== Drosophila melanogaster ND-23, NADH dehydrogenase (ubiquinone) 23 kDa subunit [Q9VF27] ==

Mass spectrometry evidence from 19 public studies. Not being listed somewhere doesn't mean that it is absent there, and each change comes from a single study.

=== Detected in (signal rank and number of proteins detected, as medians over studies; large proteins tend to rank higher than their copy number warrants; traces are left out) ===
• flight muscle [no. 150 of 2200 (1 study)]
• whole body [no. 190 of 3100 (3 studies, 120 to 350)]
• head [no. 330 of 4600 (4 studies, 220 to 380)]
• larva [no. 530 of 5100 (2 studies, 510 to 550)]
• prepupa [no. 940 of 6900 (1 study)]
• female reproductive tract [no. 490 of 1700 (1 study)]
• testis [no. 950 of 5700 (1 study)]
• midgut [no. 650 of 1400 (3 studies, 640 to 1100)]
• male accessory gland [no. 780 of 1500 (1 study)]
• S2R+ cells [no. 2700 of 4200 (1 study)]

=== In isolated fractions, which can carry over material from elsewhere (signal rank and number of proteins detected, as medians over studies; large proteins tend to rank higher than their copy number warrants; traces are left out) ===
• L2-4 cells, final pellet [no. 400 of 3300 (1 study)]
• L2-4 cells, membranes [no. 570 of 3900 (1 study)]
• brain, mitochondria [no. 420 of 2000 (1 study)]
• Kc167 cells, nucleus [no. 610 of 3600 (1 study)]
• L2-4 cells, soluble nuclear extract [no. 1100 of 3800 (1 study)]

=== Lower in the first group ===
• fat body of third instar Drosophila melanogaster larvae; POLγ exonuclease-deficient mtDNA mutator vs tamas wild-type control: 1.9× (n=4)
• indirect flight muscles of adult Drosophila melanogaster; salm knockdown vs wild type: 2.4× (n=2)
• whole third instar Drosophila melanogaster larvae; POLγ exonuclease-deficient mtDNA mutator vs tamas wild-type control: 2.4× (n=4)
• Drosophila S2R+ cells; Fl(2)d knockdown vs lacZ control knockdown: 1.9× (n=4)

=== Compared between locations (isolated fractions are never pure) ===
• Drosophila melanogaster; jump muscle vs flight muscle: 10× lower (n=2)